**DNA-directed RNA polymerase III subunit RPC1 (POLR3A), Homo sapiens [O14802] (entries 1 to 239 of 478)**

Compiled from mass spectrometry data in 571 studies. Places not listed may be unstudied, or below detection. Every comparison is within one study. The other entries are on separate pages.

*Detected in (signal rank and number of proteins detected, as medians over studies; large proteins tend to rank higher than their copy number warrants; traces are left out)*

  NCI-H929 cells	#370 of 8500 (1 study)
  JJN-3 cells	#390 of 8400 (1 study)
  iPSC-derived midbrain progenitor cells	#380 of 6700 (1 study)
  RC-K8 cells	#470 of 7800 (1 study)
  D283 Med cells	#620 of 9600 (1 study)
  SK-MEL-147 cells	#800 of 8000 (1 study)
  urothelial cells	#810 of 7500 (1 study)
  urothelial cells (Homo sapiens with BK polyomavirus)	#820 of 7500 (1 study)
  NCI-H1975 cells	#870 of 7900 (1 study)
  MEL202 R625G-DEG cells	#980 of 7900 (1 study)
  NALM-6 cells	#1000 of 8100 (1 study)
  renal proximal tubular epithelial cells	#970 of 7500 (1 study)
  BLM cells	#1000 of 7700 (1 study)
  renal proximal tubular epithelial cells (Homo sapiens with BK polyomavirus)	#1000 of 7500 (1 study)
  OCI-Ly1 cells	#1100 of 7900 (1 study)
  embryoid bodies	#1400 of 7200 (1 study)
  fibroblasts (Homo sapiens with Human betaherpesvirus 5)	#1300 of 6900 (1 study)
  GSC456 glioblastoma stem cells	#1400 of 7000 (1 study)
  A549 cells (Homo sapiens with Influenza A virus)	#1600 of 8800 (2 studies, 1400 to 1800)
  HCT-15 cells	#1300 of 5400 (1 study)
  T2 cells	#1200 of 4700 (1 study)
  A673 cells	#1400 of 6300 (1 study)
  SNU-C5 cells (Homo sapiens with Escherichia coli)	#1700 of 9100 (1 study)
  cultured breast cell line	#1500 of 6900 (1 study)
  H460 cells	#1500 of 6500 (1 study)
  HT-1080 cells	#1700 of 8500 (2 studies, 1600 to 1900)
  TIG-3 cells	#1600 of 6700 (1 study)
  stem cell-derived cerebral organoids	#1400 of 5600 (1 study)
  SNU-C5 cells	#1700 of 8000 (1 study)
  TEX cells	#1600 of 6800 (1 study)
  1321N1 cells	#2100 of 11000 (1 study)
  HEK293T cells (Homo sapiens with Severe acute respiratory syndrome coronavirus 2)	#1500 of 5200 (1 study)
  KBM-7 cells	#1700 of 7500 (1 study)
  THP-1 macrophages (Homo sapiens with Vaccinia virus)	#1700 of 7200 (1 study)
  mammary epithelial and breast cancer cell lines	#1300 of 4300 (1 study)
  heart	#1300 of 4400 (1 study)
  hTERT RPE-1 cells	#1800 of 7800 (2 studies, 1400 to 2200)
  HL-60 cells	#1600 of 5700 (3 studies, 1200 to 2700)
  HFFF-TERT fibroblasts (Homo sapiens with Human betaherpesvirus 5)	#1800 of 7000 (2 studies, 1400 to 2200)
  PSN1 cells	#2000 of 8900 (1 study)
  cancer cell lines	#1800 of 6900 (2 studies, 620 to 3000)
  A549-ACE2 cells (Homo sapiens with Severe acute respiratory syndrome coronavirus 2)	#1700 of 5700 (2 studies, 1200 to 2100)
  293T cells (Homo sapiens with Severe acute respiratory syndrome coronavirus 2)	#1900 of 7600 (1 study)
  A549-ACE2 cells	#1700 of 5700 (2 studies, 1200 to 2100)
  293T cells	#2000 of 7600 (1 study)
  Huh7 cells (Homo sapiens with MERS coronavirus)	#1900 of 6900 (1 study)
  CHP-212 cells	#990 of 1900 (1 study)
  SK-BR-3 cells	#1700 of 5600 (1 study)
  NB1 cells	#2100 of 8300 (2 studies, 800 to 3400)
  low-grade serous ovarian cancer cells	#1300 of 3400 (1 study)
  bone marrow plasma cells	#1800 of 5900 (1 study)
  Huh7 cells (Homo sapiens with SARS coronavirus)	#1900 of 6500 (1 study)
  A549 cells (Homo sapiens with Simian adenovirus Y25 with Severe acute respiratory syndrome coronavirus 2)	#1900 of 6400 (1 study)
  tumor pericytes	#1800 of 5600 (1 study)
  NCI-H1568 cells	#2000 of 7200 (1 study)
  K029A cells	#2000 of 6600 (1 study)
  SCaBER cells	#1800 of 5400 (1 study)
  cervical squamous cell carcinoma cells	#1900 of 6300 (1 study)
  MOLT-4 cells	#1800 of 5600 (2 studies, 1600 to 2000)
  451Lu cells	#1500 of 4000 (1 study)
  iPSC-derived cardioids	#1700 of 4600 (1 study)
  HEK293 Flp-In cells	#2300 of 8400 (1 study)
  LM2 cells	#2100 of 7400 (1 study)
  K562 cells	#2000 of 6500 (18 studies, middle half 1200 to 2600)
  MCF10A cells	#2100 of 7200 (5 studies, 1800 to 3300)
  OECM-1 cells	#2000 of 6700 (1 study)
  fibroblasts (Homo sapiens with human cytomegalovirus)	#2000 of 6600 (1 study)
  A431 cells	#2200 of 8000 (2 studies, 980 to 3500)
  Ewing sarcoma xenograft tumors (Homo sapiens with Mus musculus)	#1900 of 5600 (1 study)
  MCF7 and T47D cells	#2200 of 7400 (1 study)
  Ramos cells	#2000 of 6600 (3 studies, 1600 to 3800)
  CD34+ hematopoietic stem/progenitor cells	#2100 of 7000 (1 study)
  AML cells	#1900 of 5800 (4 studies, 660 to 3800)
  iPSC-derived neural cells	#2300 of 8300 (1 study)
  Huh7 cells (Homo sapiens with Severe acute respiratory syndrome coronavirus 2)	#2200 of 7600 (1 study)
  glioblastoma cells	#2200 of 7200 (1 study)
  SK-MEL-28 cells	#2700 of 11000 (1 study)
  mesenchymal stem cells	#2200 of 6900 (2 studies, 1700 to 2700)
  induced pluripotent stem cells	#2300 of 7700 (15 studies, middle half 2100 to 3000)
  MD55A3 cells	#2300 of 7700 (1 study)
  LP-1 cells	#2400 of 8100 (1 study)
  Flp-In 293 cells	#2300 of 7700 (1 study)
  germinal vesicle oocytes	#2100 of 6000 (1 study)
  LS180 cells	#2800 of 11000 (1 study)
  Flp-In T-REx 293 cells	#2500 of 8300 (1 study)
  giant cell tumor of bone cells	#2300 of 7000 (1 study)
  OPM-2 cells	#2500 of 8100 (1 study)
  embryonic stem cells	#2300 of 7200 (5 studies, 1000 to 3900)
  HEK293T cells	#2000 of 5500 (39 studies, middle half 1500 to 2800)
  osteosarcoma cells	#2300 of 7100 (1 study)
  BT-20 cells	#2500 of 8100 (1 study)
  fibroblasts	#2400 of 7300 (3 studies, 1900 to 3700)
  Ishikawa cells	#2300 of 6800 (1 study)
  HaCaT cells (Homo sapiens with Human alphaherpesvirus 1)	#2200 of 5800 (1 study)
  DLD-1 cells	#2700 of 8900 (3 studies, 1700 to 4200)
  HEK293 cells	#2300 of 6800 (36 studies, middle half 1600 to 2900)
  KM12 cells	#2100 of 5500 (2 studies, 1900 to 2300)
  HCCLM3 cells	#2200 of 5800 (1 study)
  bone marrow mesenchymal stem cells	#2400 of 7100 (1 study)
  fibroblasts (Homo sapiens with Murine respirovirus)	#2500 of 7300 (1 study)
  T-ALL cells	#2500 of 7500 (1 study)
  iPS cells	#1800 of 3800 (4 studies, 1600 to 3100)
  LS1034 cells	#2600 of 7900 (1 study)
  SUM159PT cells	#2200 of 5600 (5 studies, 1300 to 3600)
  HepG2 cells	#2500 of 7200 (15 studies, middle half 1800 to 3100)
  OVCAR-8 cells	#2400 of 6300 (2 studies, 1600 to 3100)
  kidney tubular epithelial cells	#2900 of 9200 (1 study)
  GP2d cells	#2400 of 6200 (1 study)
  MCF-7 cells	#2500 of 6900 (17 studies, middle half 1700 to 3300)
  Jurkat cells	#2500 of 6800 (11 studies, middle half 1700 to 3500)
  hESC-derived organoids	#2600 of 7200 (1 study)
  foreskin fibroblasts	#2600 of 7200 (1 study)
  TT cells	#2700 of 8100 (1 study)
  KYSE-270 cells	#2800 of 8300 (1 study)
  MDA-MB-231-LM2 cells	#2300 of 5600 (1 study)
  UPMM3 cells	#1800 of 3200 (1 study)
  blastocyst	#2400 of 5800 (1 study)
  KM12L4a cells	#2300 of 5600 (1 study)
  midbrain organoids	#2500 of 6300 (1 study)
  melanoma cells	#2700 of 7400 (1 study)
  A375 cells	#2400 of 6000 (12 studies, middle half 1800 to 3000)
  A549 cells	#2600 of 7100 (18 studies, middle half 1900 to 3300)
  N/TERT-1 keratinocytes	#2600 of 6900 (1 study)
  U1 cells (Homo sapiens with Human immunodeficiency virus 1)	#2600 of 6400 (1 study)
  JeKo-1 cells	#2400 of 5500 (1 study)
  HFFF-TERT fibroblasts (Homo sapiens with human cytomegalovirus)	#2400 of 5800 (1 study)
  lymphoma cell lines	#3100 of 9100 (1 study)
  HT-29 cells	#2900 of 8300 (4 studies, 1600 to 4200)
  BT-549 cells	#2700 of 7200 (2 studies, 2000 to 3500)
  A549-hACE2 cells (Homo sapiens with Severe acute respiratory syndrome coronavirus 2)	#2600 of 6700 (1 study)
  placenta barrier model	#2700 of 7000 (1 study)
  lung	#3200 of 9800 (2 studies, 3100 to 3300)
  MKL-1 cells (Homo sapiens with Merkel cell polyomavirus)	#2000 of 3900 (1 study)
  THP-1 macrophages	#2600 of 6300 (2 studies, 1600 to 3600)
  colon organoids	#2400 of 5400 (2 studies, 1700 to 3100)
  UT-7 cells	#2500 of 5900 (1 study)
  HD-MB03 cells	#2200 of 4300 (2 studies, 1800 to 2500)
  A549 cells (Homo sapiens with Human adenovirus C serotype 5)	#2500 of 5600 (1 study)
  U2OS cells	#2800 of 7000 (10 studies, middle half 2400 to 3300)
  ARPE-19 cells	#3100 of 8300 (1 study)
  A549-hACE2 cells	#2800 of 6700 (1 study)
  medulloblastoma tumor	#3100 of 8300 (1 study)
  breast tumor	#2300 of 4600 (3 studies, 2200 to 4200)
  RKO cells	#2800 of 7000 (5 studies, 1000 to 3400)
  HAP1 cells	#2800 of 7100 (11 studies, middle half 1900 to 3000)
  UPMD2 cells	#1900 of 3200 (1 study)
  A-498 cells	#2900 of 7400 (1 study)
  MM.1S cells	#2600 of 5600 (6 studies, 520 to 3700)
  SET-2 cells	#2600 of 5900 (1 study)
  lung microvascular endothelial cells	#2300 of 4600 (1 study)
  HCT116 cells	#2700 of 6300 (21 studies, middle half 2500 to 3300)
  LNCaP AI cells	#2800 of 6700 (1 study)
  prostate cancer cells	#3400 of 9600 (1 study)
  lentoid bodies	#3200 of 8700 (1 study)
  iPSC-derived macrophages	#3300 of 9100 (1 study)
  HFFF2 cells (Homo sapiens with Human betaherpesvirus 5)	#2900 of 6800 (1 study)
  U-937 cells	#2700 of 6100 (4 studies, 1600 to 3300)
  OCI-AML2 cells	#2500 of 5200 (2 studies, 2100 to 2900)
  NCI-H660 cells	#3400 of 9500 (1 study)
  A2780 cells	#3000 of 7300 (3 studies, 1100 to 3000)
  Merkel cell carcinoma xenograft tumor (Homo sapiens with Mus musculus)	#3600 of 11000 (1 study)
  BE(2)-C cells	#2600 of 5400 (2 studies, 1100 to 4100)
  SU.86.86 cells	#3100 of 7900 (1 study)
  trophectoderm-like cells	#3300 of 8600 (1 study)
  RS4;11 cells	#2700 of 5800 (1 study)
  SH-SY5Y cells	#3100 of 7500 (9 studies, middle half 2200 to 3500)
  MDA-MB-231 cells	#2900 of 6600 (11 studies, middle half 2200 to 3200)
  dermal microvascular endothelial cells	#2900 of 6700 (2 studies, 2900 to 3000)
  T-REx-293 cells	#3000 of 7100 (2 studies, 2900 to 3100)
  Hep3B2.1-7 cells	#2900 of 6600 (1 study)
  gastric cancer cell lines	#3100 of 7500 (1 study)
  PC-3 cells	#2900 of 6400 (9 studies, middle half 2500 to 3100)
  QBI-293 cells	#3000 of 7000 (1 study)
  cultured cancer cells	#3300 of 8300 (1 study)
  LNCaP cells	#2900 of 6300 (5 studies, 1400 to 3300)
  breast	#2800 of 5900 (1 study)
  differentiated neural progenitor cells	#2800 of 5900 (1 study)
  colorectal cancer organoids	#2900 of 6300 (2 studies, 1900 to 3900)
  medulloblastoma	#3200 of 7700 (2 studies, 3000 to 3400)
  pancreatic cancer cells	#2900 of 6300 (3 studies, 2600 to 3400)
  brain	#2900 of 6300 (1 study)
  ME-1 cells	#2800 of 5800 (1 study)
  RPMI-8226 cells	#2900 of 6200 (2 studies, 2300 to 3500)
  neural progenitor cells	#3200 of 7500 (2 studies, 3000 to 3400)
  NT2-D1 cells	#2600 of 4800 (1 study)
  UPMM2 cells	#2000 of 3000 (1 study)
  neural stem cells	#3400 of 8400 (2 studies, 3000 to 3800)
  iPSC-derived neuronal cells	#3300 of 7600 (1 study)
  MDA-MB-468 cells	#3100 of 6700 (3 studies, 2400 to 3100)
  KG-1 cells	#2900 of 6000 (1 study)
  PLB-985 cells	#2900 of 5900 (1 study)
  H9 embryonic stem cells	#2600 of 4600 (1 study)
  skin tumor	#3100 of 6500 (1 study)
  KM12SM cells	#3100 of 6700 (1 study)
  HaCaT cells	#3500 of 8400 (3 studies, 2200 to 3900)
  iPSC-derived neurons	#3300 of 7500 (4 studies, 1300 to 5500)
  SW1463 cells	#3500 of 8600 (1 study)
  SIG-M5 cells	#2900 of 5800 (1 study)
  Expi293F cells	#2200 of 3400 (1 study)
  iPSC-derived cardiomyocytes	#3500 of 8600 (2 studies, 3000 to 4000)
  peripheral blood leukocytes	#2400 of 4100 (1 study)
  SW480 and SW620 cells	#2300 of 3700 (1 study)
  VCaP cells	#3000 of 6300 (2 studies, 2400 to 3600)
  22Rv1 cells	#3000 of 6000 (5 studies, 2400 to 3000)
  colon cancer cells	#3000 of 6100 (1 study)
  T24 cells	#3400 of 7700 (2 studies, 2800 to 4000)
  SNU-423 cells	#3100 of 6600 (1 study)
  T47D cells	#3000 of 5900 (3 studies, 2100 to 3800)
  osteoblasts	#3300 of 7100 (1 study)
  SW620 cells	#3200 of 6800 (3 studies, 1500 to 3300)
  HEK293A cells	#2600 of 4400 (1 study)
  MOLM-13 cells	#3400 of 7600 (2 studies, 3100 to 3700)
  Calu-3 cells (Homo sapiens with Severe acute respiratory syndrome coronavirus 2)	#3400 of 7400 (3 studies, 2600 to 4000)
  induced neurons	#3400 of 7600 (3 studies, 3100 to 3600)
  colorectal tumor	#3500 of 8000 (2 studies, 2700 to 4400)
  Panc 10.05 cells	#2900 of 5500 (1 study)
  VL-17A cells	#3100 of 6100 (1 study)
  SCC13 cells	#2600 of 4400 (1 study)
  EOL-1 cells	#3000 of 5900 (1 study)
  2-cell embryo	#3100 of 6100 (1 study)
  ChiPS4 cells	#2500 of 3900 (1 study)
  OCI-AML3 cells	#3100 of 6000 (1 study)
  NB4 cells	#3100 of 6000 (1 study)
  SW1990 cells	#3300 of 7000 (1 study)
  THP-1 cells	#3100 of 6100 (8 studies, middle half 2200 to 3700)
  pluripotent stem cells	#3000 of 5600 (1 study)
  OCI-AML5 cells	#3100 of 5900 (1 study)
  PeTa cells	#2400 of 3700 (1 study)
  CHME3 cells	#2500 of 3800 (1 study)
  Caco-2 cells (Homo sapiens with Severe acute respiratory syndrome coronavirus 2)	#3500 of 7400 (1 study)
  EA.hy926 cells	#3600 of 7900 (2 studies, 3000 to 4200)
  H4 cells	#2900 of 5100 (1 study)
  Calu-3 cells	#3500 of 7400 (2 studies, 3200 to 3800)
  WaGa cells (Homo sapiens with Merkel cell polyomavirus)	#2600 of 4200 (1 study)
  SD-1 cells	#3100 of 5700 (1 study)
  naive T cells	#3000 of 5400 (1 study)
  prostate cancer organoids	#3500 of 7100 (1 study)
  mesangial cells	#3400 of 6800 (1 study)
  Kasumi-1 cells	#2800 of 4500 (3 studies, 2600 to 4100)